Cuticular protein 66Cb (Cpr66Cb), Drosophila melanogaster

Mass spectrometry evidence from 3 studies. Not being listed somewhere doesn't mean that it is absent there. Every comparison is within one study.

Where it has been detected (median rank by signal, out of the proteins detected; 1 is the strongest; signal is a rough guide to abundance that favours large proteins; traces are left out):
• flight muscle: #1000 of 2200 (1 study)
• head: #2100 of 5300 (1 study)

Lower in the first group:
• salm knockdown vs wild type — indirect flight muscles of adult Drosophila melanogaster — 2.9× (n=2)

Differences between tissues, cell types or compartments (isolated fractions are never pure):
• jump muscle vs flight muscle — Drosophila melanogaster — 2.2× lower (n=2)